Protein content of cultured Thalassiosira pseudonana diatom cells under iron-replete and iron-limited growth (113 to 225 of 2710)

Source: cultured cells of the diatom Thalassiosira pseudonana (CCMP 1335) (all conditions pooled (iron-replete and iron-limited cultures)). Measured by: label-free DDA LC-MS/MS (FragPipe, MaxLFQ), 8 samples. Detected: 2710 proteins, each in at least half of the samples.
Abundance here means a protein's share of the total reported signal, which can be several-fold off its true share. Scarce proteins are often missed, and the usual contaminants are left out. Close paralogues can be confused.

Symbol	Protein name	Amount (%)
THAPSDRAFT_23918	Uncharacterized protein	0.17
PTP1	Phosphate transport protein	0.16
THAPSDRAFT_23191	Uncharacterized protein	0.16
THAPSDRAFT_25840	Uncharacterized protein	0.16
THAPSDRAFT_260835	Alkaline phosphatase	0.16
THAPSDRAFT_24591	Uncharacterized protein	0.15
THAPSDRAFT_24711	Uncharacterized protein	0.15
THAPSDRAFT_38460	Uncharacterized protein	0.15
THAPSDRAFT_36592	HMG box domain-containing protein	0.15
THAPSDRAFT_21081	Diatom pyrenoid component 2 domain-containing protein	0.15
THAPSDRAFT_24710	Uncharacterized protein	0.15
RS21	40S ribosomal protein S21	0.15
Lhcf4	Fucoxanthin chlorophyll a/c protein 4	0.15
GLNN	GS catalytic domain-containing protein	0.15
THAPSDRAFT_28049	KH type-2 domain-containing protein	0.15
AMS1	methionine adenosyltransferase	0.14
THAPSDRAFT_261499	Tha4/Hcf106 protein	0.14
atpE	ATP synthase epsilon chain, chloroplastic	0.14
THAPSDRAFT_268316	Ca2+-dependent membrane-binding protein annexin	0.14
THAPSDRAFT_bd1863	Uncharacterized protein	0.14
THAPSDRAFT_bd1160	Chlorophyll a-b binding protein, chloroplastic	0.14
THAPSDRAFT_29359	Synthase of ATP synthase	0.14
RPL1	60S ribosomal protein L10A	0.13
ACT1	Actin-like protein	0.13
THAPSDRAFT_4700	Uncharacterized protein	0.13
THAPSDRAFT_21916	Uncharacterized protein	0.13
THAPSDRAFT_20965	Uncharacterized protein	0.13
THAPSDRAFT_29244	Peptidyl-prolyl cis-trans isomerase	0.13
Lhcr8	Fucoxanthin chl a/c light-harvesting protein	0.13
RS3A	Small ribosomal subunit protein eS1	0.13
THAPSDRAFT_1326	sulfate adenylyltransferase	0.12
THAPS_12594	Chitin-binding type-1 domain-containing protein	0.12
THAPSDRAFT_25892	ferredoxin--NADP(+) reductase	0.12
psaA	Photosystem I P700 chlorophyll a apoprotein A1	0.12
AHC3	Adenosylhomocysteinase	0.12
RL4e	RL4e, ribosomal protein 4e 60S large ribosomal subunit	0.12
THAPSDRAFT_21595	PDZ domain-containing protein	0.12
THAPSDRAFT_21306	Cytochrome c-552/DMSO reductase-like haem-binding domain-containing protein	0.12
THAPS_258111	glutamate-1-semialdehyde 2,1-aminomutase	0.11
THAPSDRAFT_34864	peptidylprolyl isomerase	0.11
THAPSDRAFT_bd1766	Limiting CO2-inducible protein B/C beta carbonyic anhydrase domain-containing protein	0.11
FCP3	Pt17531-like protein	0.11
TPI2	Triosephosphate isomerase	0.11
RL22	RL22, ribosomal protein 22 60S large ribosomal subunit	0.11
THAPSDRAFT_8713	Uncharacterized protein	0.11
THAPSDRAFT_35180	Peroxisomal membrane protein	0.11
RSP1	Small ribosomal subunit protein uS2	0.1
gapC3	Glyceraldehyde-3-phosphate dehydrogenase	0.1
HSP90_1	HSP90 family member	0.1
THAPSDRAFT_4439	Cathepsin propeptide inhibitor domain-containing protein	0.1
THAOC_31776	H(+)-exporting diphosphatase	0.1
THAPSDRAFT_23813	Kazal-like domain-containing protein	0.1
THAPSDRAFT_25295	Peptidase M11 gametolysin domain-containing protein	0.1
THAPSDRAFT_10234	geranylgeranyl diphosphate reductase	0.099
THAPSDRAFT_24571	Copper induced cell-surface protein	0.097
Lhcx4	Fucoxanthin chlorophyll a/c protein, LI818 clade	0.097
THAPSDRAFT_262032	Uncharacterized protein	0.094
THAPSDRAFT_268840	CBS domain-containing protein	0.093
THAPSDRAFT_3463	Uncharacterized protein	0.092
THAPSDRAFT_1989	peptidylprolyl isomerase	0.092
CYS2	Cysteine synthase	0.091
THAPSDRAFT_4914	ferredoxin--NADP(+) reductase	0.091
RL17	RL17, ribosomal protein 17-like 60S large ribosomal subunit	0.091
THAPSDRAFT_10741	Uncharacterized protein	0.091
THAPSDRAFT_5851	Galactose oxidase	0.089
THAPSDRAFT_270288	fructose-bisphosphate aldolase	0.089
ApxS	Ascorbate peroxidase	0.088
THAPSDRAFT_8219	Disintegrin domain-containing protein	0.088
GAPD4	Glyceraldehyde-3-phosphate dehydrogenase	0.088
THAPSDRAFT_270323	AAA+ ATPase domain-containing protein	0.088
ftsH	Metalloprotease	0.087
THAPSDRAFT_262414	Cold-shock DNA-binding domain-containing protein	0.087
TUB3	Tubulin beta chain	0.087
atpD	ATP synthase subunit delta, chloroplastic	0.086
THAPSDRAFT_24250	Urea transporter	0.085
THAPSDRAFT_8912	Uncharacterized protein	0.084
THAPSDRAFT_1833	NADH dehydrogenase [ubiquinone] 1 beta subcomplex subunit 11, mitochondrial	0.083
THAPS_6817	phosphatidyl-N-methylethanolamine N-methyltransferase	0.083
THAPSDRAFT_38724	Ascorbate peroxidase	0.082
CSN1	Citrate synthase	0.082
THAPSDRAFT_23228	Acetohydroxy-acid reductoisomerase	0.081
THAPSDRAFT_37809	40S ribosomal protein S17	0.081
THAPSDRAFT_263742	Synaptobrevin	0.079
THAPSDRAFT_24512	Uncharacterized protein	0.079
ENO2	phosphopyruvate hydratase	0.078
Rpl27	Large ribosomal subunit protein eL27	0.077
THAPSDRAFT_25629	Elongation factor G, mitochondrial	0.076
THAPSDRAFT_23050	Coatomer subunit zeta	0.075
THAPSDRAFT_41658	peptidylprolyl isomerase	0.075
THAPSDRAFT_5456	Uncharacterized protein	0.074
dnaK	Chaperone, heat shock protein 70	0.074
MLK1	Myosin light chain kinase	0.074
THAPSDRAFT_269759	Uncharacterized protein	0.073
THAPSDRAFT_3393	Formate/nitrite transporter family member	0.073
THAPSDRAFT_4225	Uncharacterized protein	0.073
THAPSDRAFT_3481	F-box domain-containing protein	0.072
THAPSDRAFT_270261	Thioredoxin domain-containing protein	0.071
THAPSDRAFT_9467	NAD(P)-binding domain-containing protein	0.071
THAPSDRAFT_30659	Metallo-beta-lactamase domain-containing protein	0.071
THAPSDRAFT_22792	Ypt1-like rab-type small G protein	0.071
psbW	Photosystem II reaction center Psb28 protein	0.07
HSP70_3	Heat shock protein, HSP70, hsc70	0.07
HSP60	Mitochondrial chaperonin	0.07
ALDO2	fructose-bisphosphate aldolase	0.07
RS2	RS2, ribosomal protein 2	0.068
THAPSDRAFT_25812	60S acidic ribosomal protein P0	0.068
THAPSDRAFT_bd1810	FAD-binding PCMH-type domain-containing protein	0.067
ief5	Eukaryotic translation initiation factor 5A	0.066
THAOC_12933	V-type proton ATPase subunit G	0.065
THAPSDRAFT_270329	Uncharacterized protein	0.065
THAPSDRAFT_6610	Uncharacterized protein	0.065
THAPSDRAFT_25182	Uncharacterized protein	0.065
THAPS_6979	DJ-1/PfpI domain-containing protein	0.065